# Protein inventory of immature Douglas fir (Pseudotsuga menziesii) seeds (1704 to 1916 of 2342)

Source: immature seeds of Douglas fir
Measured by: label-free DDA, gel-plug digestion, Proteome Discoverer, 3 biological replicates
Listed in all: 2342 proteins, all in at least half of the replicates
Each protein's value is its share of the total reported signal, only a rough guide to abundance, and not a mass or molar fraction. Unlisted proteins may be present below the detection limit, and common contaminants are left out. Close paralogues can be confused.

| rank | gene or accession | name | abundance (ppm) |
| --- | --- | --- | --- |
| 1704 | PSME_00006762-RA | short-chain dehydrogenase reductase 2a-like | 20 |
| 1705 | PSME_00001805-RA | mitochondrial acidic protein MAM33-like | 20 |
| 1706 | PSME_00000169-RA | villin-3 | 20 |
| 1707 | PSME_00013310-RA | DNA damage-inducible protein 1 isoform X2 | 20 |
| 1708 | PSME_00023140-RA | purple acid phosphatase 23 isoform X2 | 20 |
| 1709 | PSME_00054409-RA | Eukaryotic aspartyl protease family protein, putative isoform 4, partial | 20 |
| 1710 | PSME_00024088-RA | strictosidine synthase 3-like | 20 |
| 1711 | PSME_00017219-RA | uncharacterized GPI-anchored protein At1g61900-like | 20 |
| 1712 | PSME_00020212-RA | guanylate-binding protein 5 | 20 |
| 1713 | PSME_00034134-RA | replication factor C subunit 2 isoform X2 | 20 |
| 1714 | PSME_00004073-RA | Trypsin family protein | 20 |
| 1715 | PSME_00032151-RA | probable calcium-binding protein CML50 | 19 |
| 1716 | PSME_00003703-RA | lipoxygenase | 19 |
| 1717 | PSME_00011217-RA | exosome complex component RRP43-like | 19 |
| 1718 | PSME_00049805-RA |  | 19 |
| 1719 | PSME_00042490-RA | Mechanosensitive ion channel protein isoform 3 | 19 |
| 1720 | PSME_00006951-RA | translational activator GCN1 | 19 |
| 1721 | PSME_00039505-RA | xylulose kinase-like isoform X3 | 19 |
| 1722 | PSME_00053272-RA | DNA-binding family protein | 19 |
| 1723 | PSME_00006238-RA | glucose-1-phosphate adenylyltransferase large subunit 1 | 19 |
| 1724 | PSME_00017169-RA | NADH dehydrogenase | 19 |
| 1725 | PSME_00051095-RA | UDP-glucosyl transferase 73C3 | 19 |
| 1726 | PSME_00042975-RA | GMP synthase | 19 |
| 1727 | PSME_00026888-RA | bifunctional monothiol glutaredoxin-S16, chloroplastic | 19 |
| 1728 | PSME_00052581-RA | TOM1-like protein 2 | 19 |
| 1729 | PSME_00023645-RA | SUMO-activating enzyme subunit 2 | 19 |
| 1730 | PSME_00050139-RA | protein HOTHEAD-like | 19 |
| 1731 | PSME_00050001-RA | bilirubin oxidase-like | 19 |
| 1732 | PSME_00028689-RA | TIP41-like protein isoform X1 | 19 |
| 1733 | PSME_00007605-RA |  | 19 |
| 1734 | PSME_00027513-RA | phosphoenolpyruvate carboxylase | 19 |
| 1735 | PSME_00042227-RA | cytochrome c1-2, heme protein, mitochondrial | 19 |
| 1736 | PSME_00037400-RA | adenylosuccinate lyase-like | 19 |
| 1737 | PSME_00014943-RA | endoglucanase 3-like isoform X1 | 19 |
| 1738 | PSME_00033160-RA | pumilio homolog 1 | 19 |
| 1739 | PSME_00038375-RA | receptor-like protein kinase THESEUS 1 | 19 |
| 1740 | PSME_00019076-RA | Uncharacterized protein TCM_025858 | 19 |
| 1741 | PSME_00009195-RA | farnesylcysteine lyase | 18 |
| 1742 | PSME_00011062-RA | NEDD8-activating enzyme E1 catalytic subunit | 18 |
| 1743 | PSME_00015277-RA | L-arabinokinase | 18 |
| 1744 | PSME_00032683-RA | CO(2)-response secreted protease-like | 18 |
| 1745 | PSME_00056352-RA | probable prefoldin subunit 2 | 18 |
| 1746 | PSME_00000450-RA | probable nucleolar protein 5-2 | 18 |
| 1747 | PSME_00043821-RA | geranylgeranyl transferase type-2 subunit alpha | 18 |
| 1748 | PSME_00018592-RA | FRIGIDA-like protein 3 | 18 |
| 1749 | PSME_00018127-RA | 4-hydroxy-tetrahydrodipicolinate synthase, chloroplastic-like | 18 |
| 1750 | PSME_00043627-RA | hypersensitive-induced response protein 4 | 18 |
| 1751 | PSME_00041425-RA | annexin D1 | 18 |
| 1752 | PSME_00041350-RA | glyoxylate/succinic semialdehyde reductase 2, chloroplastic | 18 |
| 1753 | PSME_00001420-RA | tryptophan--tRNA ligase, cytoplasmic | 18 |
| 1754 | PSME_00000729-RA | RNA polymerase II transcriptional coactivator KELP | 18 |
| 1755 | PSME_00024124-RA | 7-deoxyloganetin glucosyltransferase-like | 18 |
| 1756 | PSME_00011165-RA | not_annotated | 18 |
| 1757 | PSME_00028046-RA | NADH dehydrogenase | 18 |
| 1758 | PSME_00032965-RA | protease Do-like 7 isoform X2 | 18 |
| 1759 | PSME_00048684-RA | Phosphatase yidA, putative | 18 |
| 1760 | PSME_00050456-RA | single-stranded DNA-binding protein, mitochondrial | 18 |
| 1761 | PSME_00014323-RA | alpha-dioxygenase 1-like | 18 |
| 1762 | PSME_00036544-RA | Lipid transfer protein | 18 |
| 1763 | PSME_00006062-RA | 116 kDa U5 small nuclear ribonucleoprotein component | 18 |
| 1764 | PSME_00000102-RA | psbP domain-containing protein 1, chloroplastic isoform X1 | 17 |
| 1765 | PSME_00033350-RA | Proteasome inhibitor-related | 17 |
| 1766 | PSME_00011995-RA | NAD-dependent malic enzyme 59 kDa isoform, mitochondrial | 17 |
| 1767 | PSME_00004839-RA | V-type proton ATPase subunit C | 17 |
| 1768 | PSME_00044312-RA | beta-adaptin-like protein A | 17 |
| 1769 | AMYS_HUMAN |  | 17 |
| 1770 | PSME_00048240-RA | cytochrome P450 71A1-like | 17 |
| 1771 | PSME_00015181-RA | glutamate synthase 1 | 17 |
| 1772 | PSME_00029562-RA | ATP synthase CF0 B chain (chloroplast) | 17 |
| 1773 | PSME_00018022-RA | protein TIC 22, chloroplastic | 17 |
| 1774 | PSME_00021145-RA | phosphoribosylformylglycinamidine cyclo-ligase, chloroplastic/mitochondrial | 17 |
| 1775 | PSME_00055516-RA | Flavonoid 3'-hydroxylase isoform 2 | 17 |
| 1776 | PSME_00004199-RA | calcium-dependent protein kinase 1-like | 17 |
| 1777 | PSME_00039272-RA | glutathione S-transferase F10-like | 17 |
| 1778 | PSME_00005174-RA | phosphoenolpyruvate carboxykinase | 17 |
| 1779 | PSME_00000241-RA | translation initiation factor eIF-2B subunit beta isoform X2 | 17 |
| 1780 | PSME_00005145-RA | ultraviolet-B receptor UVR8 | 17 |
| 1781 | PSME_00052990-RA | mitochondrial import receptor subunit TOM20-like | 17 |
| 1782 | PSME_00000474-RA | mitotic checkpoint protein BUB3.1 | 17 |
| 1783 | PSME_00014522-RA | glutathione S-transferase U17-like isoform X2 | 17 |
| 1784 | PSME_00006539-RA | ran-binding protein 10 isoform X1 | 17 |
| 1785 | PSME_00019974-RA | UBP1-associated protein 2C | 17 |
| 1786 | PSME_00056370-RA | esterase/lipase/thioesterase family protein | 17 |
| 1787 | PSME_00004401-RA | FRIGIDA-like protein 3 | 17 |
| 1788 | PSME_00039717-RA | conserved oligomeric Golgi complex subunit 5 | 17 |
| 1789 | PSME_00006470-RA | methylthioribose-1-phosphate isomerase | 16 |
| 1790 | PSME_00030982-RA | probable acyl-CoA dehydrogenase IBR3 | 16 |
| 1791 | PSME_00001460-RA | ATP-dependent Clp protease proteolytic subunit 3, chloroplastic | 16 |
| 1792 | PSME_00006764-RA | short-chain dehydrogenase reductase 2a-like | 16 |
| 1793 | PSME_00033320-RA | glycine-rich RNA-binding protein 6, mitochondrial | 16 |
| 1794 | PSME_00018352-RA | tubulin beta chain | 16 |
| 1795 | PSME_00035590-RA | PTI1-like tyrosine-protein kinase 1 isoform X1 | 16 |
| 1796 | PSME_00010698-RA | flap endonuclease-1, putative | 16 |
| 1797 | PSME_00011378-RA | subtilisin-like protease isoform X1 | 16 |
| 1798 | PSME_00047615-RA | phosphopantothenate--cysteine ligase 2 | 16 |
| 1799 | PSME_00019531-RA | LOW QUALITY PROTEIN: probable alkaline/neutral invertase D | 16 |
| 1800 | PSME_00036991-RA | not_annotated | 16 |
| 1801 | PSME_00035361-RA | late embryogenesis abundant protein EMB564-like | 16 |
| 1802 | PSME_00015518-RA | heat shock 22K family protein | 16 |
| 1803 | PSME_00015253-RA | 26S proteasome non-ATPase regulatory subunit 13 homolog B | 16 |
| 1804 | PSME_00016764-RA | universal stress protein A-like protein | 16 |
| 1805 | PSME_00010837-RA | vesicle-associated membrane protein 711 | 16 |
| 1806 | PSME_00029376-RA | lipoxygenase 6, chloroplastic | 16 |
| 1807 | PSME_00033304-RA | 60S ribosomal protein L35-like | 16 |
| 1808 | PSME_00017679-RA | protein SGT1 homolog | 16 |
| 1809 | PSME_00003063-RA | transcription elongation factor SPT6 | 16 |
| 1810 | PSME_00013306-RA | translation initiation factor IF-2, chloroplastic isoform X1 | 16 |
| 1811 | PSME_00005178-RA | beta-glucosidase 44-like | 16 |
| 1812 | PSME_00024820-RA | pre-mRNA-splicing factor 38B | 16 |
| 1813 | PSME_00034714-RA | DEAD-box ATP-dependent RNA helicase 2 | 16 |
| 1814 | PSME_00014451-RA | protein argonaute 2-like | 16 |
| 1815 | PSME_00028583-RA | 60S ribosomal protein L38 | 16 |
| 1816 | PSME_00001769-RA | probable phenylalanine--tRNA ligase alpha subunit isoform X1 | 16 |
| 1817 | PSME_00006546-RA | dnaJ homolog subfamily C member 16-like isoform X2 | 16 |
| 1818 | PSME_00001722-RA | probable rhamnogalacturonate lyase B | 16 |
| 1819 | PSME_00014571-RA | serine/threonine-protein phosphatase 5 | 16 |
| 1820 | PSME_00019009-RA | LETM1 and EF-hand domain-containing protein 1, mitochondrial | 16 |
| 1821 | PSME_00028086-RA | RNA-binding protein 39 | 16 |
| 1822 | PSME_00000494-RA | probable aminotransferase TAT2 isoform X2 | 16 |
| 1823 | PSME_00027881-RA | hepatoma-derived growth factor-related protein 2-like | 16 |
| 1824 | PSME_00017034-RA | 40S ribosomal protein S12-like | 15 |
| 1825 | PSME_00026808-RA | 60S ribosomal protein L30-like | 15 |
| 1826 | PSME_00050167-RA | cytochrome B5 isoform D | 15 |
| 1827 | PSME_00044862-RA | phosphoenolpyruvate carboxylase 4-like | 15 |
| 1828 | PSME_00007711-RA | regulator of nonsense transcripts 1 homolog | 15 |
| 1829 | PSME_00029548-RA | isoamylase-type starch debranching enzyme | 15 |
| 1830 | PSME_00025844-RA | DNA repair protein reca, putative | 15 |
| 1831 | PSME_00000817-RA | SAL1 phosphatase-like | 15 |
| 1832 | PSME_00013997-RA | L-ascorbate oxidase homolog | 15 |
| 1833 | PSME_00012287-RA | HMG1/2-like protein | 15 |
| 1834 | PSME_00036777-RA | tryptophan synthase beta chain 1-like | 15 |
| 1835 | PSME_00044181-RA | nitrilase-like protein 2 | 15 |
| 1836 | PSME_00018060-RA | programmed cell death protein 4-like | 15 |
| 1837 | PSME_00006153-RA | transmembrane 9 superfamily member 4-like | 15 |
| 1838 | PSME_00038507-RA | BON1-associated protein 2 | 15 |
| 1839 | PSME_00015789-RA | 4-diphosphocytidyl-2-C-methyl-D-erythritol kinase, chloroplastic/chromoplastic-like | 15 |
| 1840 | PSME_00020858-RA | Sar1-family small GTPase | 15 |
| 1841 | PSME_00028317-RA | NADH-cytochrome b5 reductase-like protein | 15 |
| 1842 | PSME_00009478-RA | mannan endo-1,4-beta-mannosidase 6 | 15 |
| 1843 | PSME_00023288-RA | serine carboxypeptidase-like 45 | 15 |
| 1844 | PSME_00040484-RA | nucleolar protein 56-like | 15 |
| 1845 | PSME_00017177-RA | dynamin-related protein 3A | 15 |
| 1846 | PSME_00031000-RA | chalcone synthase 1 | 15 |
| 1847 | PSME_00024264-RA | 1,4-alpha-glucan-branching enzyme 1, chloroplastic/amyloplastic-like isoform X1 | 15 |
| 1848 | PSME_00033063-RA | tetrahydrocannabinolic acid synthase-like | 14 |
| 1849 | PSME_00000790-RA | cullin-4 | 14 |
| 1850 | PSME_00040617-RA | protein fluG isoform X3 | 14 |
| 1851 | PSME_00036372-RA | Senescence/dehydration-associated protein-like protein | 14 |
| 1852 | PSME_00008343-RA | heterogeneous nuclear ribonucleoprotein F-like | 14 |
| 1853 | PSME_00003125-RA | UDP-glucose:glycoprotein glucosyltransferase | 14 |
| 1854 | PSME_00037876-RA | cell wall integrity protein scw1 | 14 |
| 1855 | PSME_00013307-RA | translation initiation factor IF-2, chloroplastic-like | 14 |
| 1856 | PSME_00023453-RA | probable protein phosphatase 2C 55 | 14 |
| 1857 | PSME_00042061-RA | NAD-dependent malic enzyme 62 kDa isoform, mitochondrial | 14 |
| 1858 | PSME_00009106-RA | dynamin-related protein 3A | 14 |
| 1859 | PSME_00024357-RA | protein arginine N-methyltransferase PRMT10 | 14 |
| 1860 | PSME_00016131-RA | probable rhamnose biosynthetic enzyme 1 | 14 |
| 1861 | PSME_00018254-RA | oleoyl-acyl carrier protein thioesterase, chloroplastic | 14 |
| 1862 | PSME_00046906-RA | protein STRICTOSIDINE SYNTHASE-LIKE 5-like | 14 |
| 1863 | PSME_00040829-RA | probable polygalacturonase | 14 |
| 1864 | PSME_00015539-RA | probable N-acetyl-gamma-glutamyl-phosphate reductase, chloroplastic | 14 |
| 1865 | PSME_00029871-RA | 28 kDa ribonucleoprotein, chloroplastic-like | 14 |
| 1866 | PSME_00005937-RA | calnexin homolog | 14 |
| 1867 | PSME_00025265-RA | ankyrin repeat domain-containing protein 2 | 14 |
| 1868 | PSME_00036875-RA | AP-1 complex subunit gamma-2 | 14 |
| 1869 | PSME_00005711-RA | not_annotated | 14 |
| 1870 | PSME_00019890-RA | alcohol dehydrogenase, putative | 14 |
| 1871 | PSME_00054408-RA | DNA-directed RNA polymerases IV and V subunit 2-like | 14 |
| 1872 | PSME_00030153-RA | lysosomal beta glucosidase-like | 14 |
| 1873 | PSME_00006428-RA | universal stress protein A-like protein isoform X2 | 14 |
| 1874 | PSME_00019987-RA | zinc finger protein GIS2 | 14 |
| 1875 | PSME_00042139-RA | Uncharacterized protein isoform 1 | 14 |
| 1876 | PSME_00045450-RA | Ferredoxin-related | 14 |
| 1877 | PSME_00017836-RA | Expansin A1, ALPHA 1.2,EXPA1 | 14 |
| 1878 | PSME_00034584-RA | serine/threonine-protein phosphatase PP1 isoform X1 | 14 |
| 1879 | PSME_00049876-RA | probable xyloglucan endotransglucosylase/hydrolase protein 10 | 14 |
| 1880 | PSME_00050767-RA |  | 13 |
| 1881 | PSME_00013252-RA | protein STRUBBELIG-RECEPTOR FAMILY 8 | 13 |
| 1882 | PSME_00030267-RA | ribose-phosphate pyrophosphokinase 1 | 13 |
| 1883 | PSME_00035517-RA | coatomer subunit epsilon-1 | 13 |
| 1884 | PSME_00005934-RA | cysteine--tRNA ligase, cytoplasmic isoform X2 | 13 |
| 1885 | PSME_00040312-RA | 40S ribosomal protein S3-3-like | 13 |
| 1886 | PSME_00013351-RA | chaperonin 60 subunit beta 2, chloroplastic isoform X2 | 13 |
| 1887 | PSME_00006579-RA | exportin-1 | 13 |
| 1888 | PSME_00051235-RA | 2-methyl-6-phytyl-1,4-hydroquinone methyltransferase, chloroplastic-like | 13 |
| 1889 | PSME_00015164-RA | probable 6-phosphogluconolactonase 4, chloroplastic isoform X1 | 13 |
| 1890 | PSME_00010306-RA | phosphoenolpyruvate carboxykinase | 13 |
| 1891 | PSME_00030715-RA | developmentally-regulated G-protein 2 | 13 |
| 1892 | PSME_00047444-RA | aminoacyl tRNA synthase complex-interacting multifunctional protein 1 | 13 |
| 1893 | PSME_00012696-RA | heterogeneous nuclear ribonucleoprotein Q-like | 13 |
| 1894 | PSME_00038561-RA | phosphoglycerate kinase | 13 |
| 1895 | PSME_00047800-RA | Nucleolar RNA-binding Nop10p family protein | 13 |
| 1896 | PSME_00013812-RA | DNA-directed RNA polymerase V subunit 1-like | 13 |
| 1897 | PSME_00000600-RA | COP9 signalosome complex subunit 6a | 13 |
| 1898 | PSME_00009817-RA | replication factor C subunit 2 | 13 |
| 1899 | PSME_00010112-RA | protein SUPPRESSOR OF GENE SILENCING 3 homolog | 13 |
| 1900 | PSME_00050096-RA | probable xyloglucan endotransglucosylase/hydrolase protein B | 13 |
| 1901 | PSME_00000424-RA | WD repeat-containing protein 43-like | 13 |
| 1902 | PSME_00004227-RA | ferredoxin-dependent glutamate synthase, chloroplastic | 13 |
| 1903 | PSME_00015702-RA | probable trans-2-enoyl-CoA reductase, mitochondrial | 13 |
| 1904 | PSME_00025376-RA | dipeptidyl-peptidase 5-like | 13 |
| 1905 | PSME_00022836-RA | neutral ceramidase-like isoform X3 | 13 |
| 1906 | PSME_00022106-RA | translationally-controlled tumor protein homolog | 13 |
| 1907 | PSME_00035744-RA | Fe superoxide dismutase 2 isoform 2, partial | 13 |
| 1908 | PSME_00011426-RA | SUN domain-containing protein 3 isoform X1 | 13 |
| 1909 | PSME_00053056-RA | neurofilament heavy polypeptide-like | 13 |
| 1910 | PSME_00033403-RA | grpE protein homolog, mitochondrial isoform X1 | 13 |
| 1911 | PSME_00044951-RA | MLP-like protein 423 | 13 |
| 1912 | PSME_00006091-RA | THUMP domain-containing protein 1 homolog | 13 |
| 1913 | PSME_00021195-RA | E3 ubiquitin-protein ligase UPL4 | 13 |
| 1914 | PSME_00020768-RA | calcium-binding and coiled-coil domain-containing protein 1 isoform X2 | 13 |
| 1915 | PSME_00042204-RA | ubiquitin-conjugating enzyme E2 4 | 13 |
| 1916 | PSME_00032929-RA | cytosolic Fe-S cluster assembly factor NBP35 | 13 |